# Sord (Sorbitol dehydrogenase) in Mus musculus [Q64442] (entries 1 to 207 of 414)

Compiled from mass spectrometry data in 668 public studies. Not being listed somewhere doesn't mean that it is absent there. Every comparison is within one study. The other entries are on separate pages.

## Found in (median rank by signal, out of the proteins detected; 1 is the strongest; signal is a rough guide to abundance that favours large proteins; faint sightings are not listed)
- sperm: #14 of 4200 (3 studies, 12 to 17)
- liver: #48 of 4300 (100 studies, middle half 34 to 84)
- kidney: #66 of 4800 (28 studies, middle half 40 to 110)
- hepatocytes: #60 of 3600 (6 studies, 28 to 440)
- kidney tubules: #95 of 6100 (2 studies, 55 to 140)
- kidney cortex: #52 of 1700 (2 studies, 39 to 64)
- primary hepatocytes: #130 of 4900 (2 studies, 78 to 190)
- seminal vesicle: #49 of 560 (1 study)
- blastocyst: #230 of 4200 (5 studies, 71 to 580)
- Paneth cells (Mus musculus with Salmonella enterica): #260 of 4600 (1 study)
- seminal vesicle fluid: #88 of 530 (2 studies, 46 to 130)
- blood plasma (Mus musculus with Candida albicans): #87 of 450 (1 study)
- Paneth cells: #280 of 4600 (1 study)
- abscess interface (Mus musculus with Staphylococcus aureus): #200 of 2200 (1 study)
- prostate: #250 of 3100 (2 studies, 230 to 260)
- testis: #340 of 4800 (10 studies, middle half 150 to 1800)
- mast cells: #400 of 6600 (1 study)
- glomerulus: #320 of 4200 (5 studies, 82 to 1000)
- type II pneumocytes: #200 of 1600 (1 study)
- visceral adipose tissue: #410 of 6300 (2 studies, 380 to 440)
- pancreas: #370 of 4800 (4 studies, 150 to 380)
- intestine: #410 of 6000 (4 studies, 110 to 1100)
- kidney abscess (Mus musculus with Staphylococcus aureus): #240 of 2100 (1 study)
- nucleus pulposus: #350 of 4300 (1 study)
- jejunum: #420 of 4500 (4 studies, 270 to 1200)
- peripheral nerve: #340 of 2900 (1 study)
- cortical thymic epithelial cells: #340 of 2900 (1 study)
- intestinal organoids: #440 of 4600 (3 studies, 360 to 1200)
- kidney (Mus musculus with Mouse kidney parvovirus): #320 of 2100 (1 study)
- small intestine: #510 of 5200 (3 studies, 210 to 630)
- urine: #180 of 610 (4 studies, 150 to 240)
- epididymal white adipose tissue: #500 of 4800 (5 studies, 400 to 1300)
- small intestine epithelium: #470 of 4200 (2 studies, 420 to 520)
- BV-2 cells: #570 of 6000 (5 studies, 380 to 830)
- large intestine: #630 of 7300 (1 study)
- subcutaneous adipose tissue: #610 of 6200 (2 studies, 360 to 860)
- alveolar type 2 cells: #480 of 3700 (1 study)
- Hoxb8-FL cells: #400 of 2600 (1 study)
- BMA3.1A7 cells: #620 of 5500 (1 study)
- morula: #410 of 2400 (4 studies, 250 to 990)
- glomeruli: #840 of 9700 (1 study)
- colon crypt stem cells: #370 of 1600 (1 study)
- kidney glomerulus: #900 of 8800 (1 study)
- preMegE bone marrow progenitors: #630 of 4200 (1 study)
- cochlea: #350 of 1300 (1 study)
- cecum: #660 of 4200 (1 study)
- Hepa 1-6 cells: #800 of 6100 (2 studies, 630 to 960)
- liver sinusoidal endothelial cells: #840 of 6500 (1 study)
- B16-F10 cells: #920 of 7400 (1 study)
- sciatic nerve: #800 of 5500 (6 studies, 470 to 1700)
- microglia: #820 of 5600 (10 studies, middle half 780 to 1400)
- distal colon: #840 of 6000 (1 study)
- proximal colon: #850 of 5900 (1 study)
- liver endothelial cells: #710 of 4100 (1 study)
- cultured microglia: #950 of 7000 (1 study)
- preCFU-E bone marrow progenitors: #760 of 4400 (1 study)
- lens fiber cells: #550 of 2300 (1 study)
- thoracic aorta: #1000 of 7900 (1 study)
- saliva: #620 of 2700 (1 study)
- cancer-associated fibroblasts: #900 of 5500 (1 study)
- intestinal juice: #230 of 360 (1 study)
- Hoxb8 progenitor cells: #840 of 4800 (1 study)
- preosteoclasts: #930 of 5600 (1 study)
- blood plasma: #390 of 960 (7 studies, 290 to 790)
- subcutaneous white adipose tissue: #980 of 6100 (3 studies, 660 to 1100)
- C2C12 cells: #980 of 6100 (2 studies, 670 to 1300)
- blood serum: #370 of 840 (3 studies, 150 to 540)
- cortical astrocytes: #1000 of 6500 (1 study)
- colon absorptive progenitor cells: #520 of 1600 (1 study)
- hematopoietic progenitor cells: #1000 of 6600 (1 study)
- N9 microglia: #1000 of 6300 (1 study)
- cornea: #430 of 1100 (1 study)
- colonic mucus: #500 of 1500 (1 study)
- immortalized bone marrow-derived macrophages: #860 of 4400 (5 studies, 430 to 2000)
- lineage-negative bone marrow cells: #820 of 4000 (1 study)
- reticulocytes: #590 of 2000 (1 study)
- frontal cortex: #860 of 4200 (1 study)
- colon (Mus musculus with Citrobacter rodentium): #910 of 4700 (1 study)
- ileum: #530 of 1600 (3 studies, 420 to 650)
- gonadal adipose tissue: #1100 of 6400 (1 study)
- GT1-7 cells: #850 of 3700 (1 study)
- reprogrammed hepatocytes: #880 of 3800 (1 study)
- colon secretory progenitor cells: #500 of 1100 (1 study)
- ascites: #570 of 1500 (2 studies, 510 to 620)
- pancreatic cancer organoids: #1100 of 5100 (1 study)
- submandibular gland: #930 of 3900 (1 study)
- round spermatids: #1200 of 6100 (2 studies, 340 to 2000)
- primary neurons: #1500 of 9200 (1 study)
- thymus: #1300 of 7800 (3 studies, 970 to 1500)
- peritoneal macrophages: #1300 of 6800 (1 study)
- peritoneal mast cells: #1000 of 4700 (1 study)
- right ventricle: #1100 of 4900 (3 studies, 1000 to 1100)
- leukemia stem cells: #1200 of 6100 (2 studies, 290 to 2100)
- gonadal white adipose tissue: #500 of 1000 (1 study)
- Y1 cells: #900 of 3400 (1 study)
- left ventricle: #1100 of 4800 (5 studies, 920 to 1200)
- IMG microglial cells: #1400 of 7700 (2 studies, 1100 to 1700)
- colon: #930 of 3400 (11 studies, middle half 720 to 1100)
- gonadal white adipocytes: #1400 of 7600 (1 study)
- stomach: #1400 of 7700 (3 studies, 1200 to 1800)
- Hoxb8-derived neutrophils: #1000 of 3900 (1 study)
- immortalized macrophages: #950 of 3400 (2 studies, 710 to 1200)
- 8-cell embryo: #1000 of 3900 (2 studies, 390 to 1600)
- colon enterocytes: #640 of 1500 (1 study)
- intestinal epithelial cells: #1400 of 7300 (1 study)
- blood basophils: #1000 of 3700 (1 study)
- tendon: #900 of 3000 (2 studies, 680 to 1100)
- fetal liver HSPCs: #1000 of 3800 (1 study)
- cerebrospinal fluid: #740 of 1900 (3 studies, 690 to 900)
- thalamus: #1600 of 8800 (1 study)
- skin fibroblasts: #1300 of 5400 (1 study)
- B16 cells: #1300 of 5600 (1 study)
- spleen: #1400 of 7000 (10 studies, middle half 1300 to 1700)
- Hoxb8-derived macrophages: #1200 of 5100 (2 studies, 900 to 1600)
- forearm bone: #1400 of 6400 (1 study)
- lung: #1300 of 5700 (18 studies, middle half 930 to 1700)
- aorta: #1100 of 4000 (4 studies, 970 to 1200)
- left atrium: #1300 of 5500 (1 study)
- spinal cord macrophages: #1600 of 8400 (1 study)
- cortical cultures (Mus musculus with Human alphaherpesvirus 1): #1200 of 4100 (1 study)
- hematopoietic stem cells: #710 of 1500 (3 studies, 610 to 870)
- pancreatic islets: #1400 of 5900 (5 studies, 920 to 2600)
- nucleus accumbens: #1100 of 3600 (2 studies, 1000 to 1200)
- femur: #1500 of 6200 (1 study)
- bone marrow inflammatory monocytes: #1500 of 6700 (1 study)
- cortical cultures: #1200 of 4200 (1 study)
- splenic red pulp macrophages: #1500 of 6400 (1 study)
- bone marrow-derived macrophages: #1300 of 4300 (12 studies, middle half 970 to 1700)
- neuroblastoma tumor: #1700 of 8200 (2 studies, 1000 to 2500)
- heart: #1200 of 4100 (27 studies, middle half 1100 to 1700)
- ileum (Mus musculus with Schistosoma mansoni): #640 of 1100 (1 study)
- synovial fluid: #860 of 2000 (1 study)
- adipose tissue: #1600 of 6500 (1 study)
- blood myeloid cells: #1500 of 6000 (1 study)
- heart left ventricle: #1000 of 2900 (7 studies, 820 to 1700)
- pelvis: #1500 of 6100 (1 study)
- spinal cord: #1100 of 3400 (4 studies, 860 to 1200)
- ventral tegmental area: #1200 of 3200 (1 study)
- bone marrow: #1400 of 4400 (4 studies, 870 to 1700)
- colon epithelial cells: #1600 of 5800 (4 studies, 980 to 2100)
- calvaria: #1400 of 4600 (1 study)
- spermatocytes: #1800 of 7000 (1 study)
- C2C12 myoblasts: #890 of 1700 (1 study)
- astrocytes: #1800 of 6800 (2 studies, 1000 to 2600)
- blood progenitor cells: #2000 of 8300 (1 study)
- aortic root: #1100 of 2400 (1 study)
- neural retina: #1700 of 6200 (2 studies, 1400 to 2100)
- aortic arch: #980 of 1900 (2 studies, 900 to 1100)
- LSK hematopoietic stem and progenitor cells: #870 of 1500 (1 study)
- prefrontal cortex: #1700 of 5600 (4 studies, 1400 to 2000)
- AML cells: #1700 of 5600 (1 study)
- soleus muscle: #1500 of 4500 (6 studies, 1400 to 2100)
- 3T3-L1 adipocytes: #1300 of 3000 (1 study)
- retina: #1600 of 4500 (11 studies, middle half 1400 to 1900)
- muscle-tendon junction: #1400 of 3400 (1 study)
- heart infarct border zone: #1300 of 2900 (1 study)
- paw skin: #2000 of 6900 (2 studies, 1800 to 2100)
- sublingual gland: #1500 of 3900 (1 study)
- circle of Willis: #1500 of 4000 (1 study)
- dorsal root ganglion: #2100 of 7900 (3 studies, 1500 to 2900)
- Neuro-2a cells: #2000 of 6900 (3 studies, 580 to 3000)
- brain: #1700 of 5100 (37 studies, middle half 1300 to 2000)
- Ba/F3 cells: #1700 of 4900 (3 studies, 780 to 1800)
- J774A.1 cells: #1900 of 5900 (1 study)
- diaphragm: #2000 of 6100 (1 study)
- mammary xenograft tumor (Homo sapiens with Mus musculus): #2300 of 8100 (1 study)
- ear dermis: #1100 of 2000 (1 study)
- brain endothelial cells: #1700 of 4300 (5 studies, 920 to 1800)
- spinal cord neural stem cells: #1900 of 5400 (1 study)
- C2C12 myotubes: #1600 of 3700 (2 studies, 1000 to 2100)
- back skin dermis: #1100 of 1900 (1 study)
- lung fibroblasts: #2200 of 7100 (1 study)
- cortico-hippocampal neurons: #1600 of 3800 (1 study)
- cerebellum: #2000 of 5500 (9 studies, middle half 1600 to 2700)
- skeletal muscle: #1600 of 3700 (8 studies, middle half 1200 to 2000)
- RAW264.7 cells: #1900 of 5300 (3 studies, 1400 to 2200)
- podocytes: #2000 of 5500 (2 studies, 890 to 3100)
- bone marrow monocytes: #1700 of 4100 (1 study)
- embryo head: #2300 of 7400 (1 study)
- Pfa1 cells: #1700 of 4100 (1 study)
- hippocampus: #1800 of 4500 (35 studies, middle half 1600 to 2200)
- forebrain: #2400 of 7600 (1 study)
- cardiomyocytes: #2100 of 5800 (2 studies, 1500 to 2600)
- corpus callosum: #1900 of 5100 (2 studies, 1900 to 2000)
- hypothalamus: #2000 of 5100 (6 studies, 1000 to 4400)
- alveolar macrophages: #1700 of 4000 (1 study)
- lung tumor: #2000 of 5000 (2 studies, 1100 to 2800)
- γδT17 cells: #2200 of 6100 (1 study)
- macrophages: #2100 of 5500 (2 studies, 1300 to 2900)
- bone marrow-derived dendritic cells (Mus musculus with Murine coronavirus): #1400 of 2600 (1 study)
- rectus femoris muscle: #1500 of 2700 (1 study)
- cardiac outflow tract: #2200 of 6200 (1 study)
- bone marrow-derived macrophages (Mus musculus with Mycobacterium avium): #1300 of 2100 (1 study)
- quadriceps muscle: #2000 of 4700 (2 studies, 1900 to 2100)
- NIH-3T3 cells: #2100 of 5300 (6 studies, 2000 to 3500)
- peritoneal exudate cells: #2000 of 4700 (1 study)
- bone marrow-derived dendritic cells: #1500 of 2600 (1 study)
- NSC-34 cells: #2400 of 6300 (1 study)
- bEnd.3 cells: #2200 of 5300 (2 studies, 1600 to 2800)
- cortex: #2000 of 4200 (3 studies, 1400 to 2100)
- gastruloids: #2200 of 5000 (1 study)
- hippocampal neurons: #2600 of 7300 (2 studies, 1600 to 3700)
- spinal cord stem cell cultures: #2200 of 4900 (1 study)
- intestinal crypts: #1900 of 3800 (2 studies, 1500 to 2300)
- bone marrow neutrophils: #2000 of 4000 (3 studies, 1300 to 2000)
- cerebral cortex: #2500 of 6500 (10 studies, middle half 1400 to 2900)
- striatum: #2300 of 5400 (6 studies, 1800 to 3400)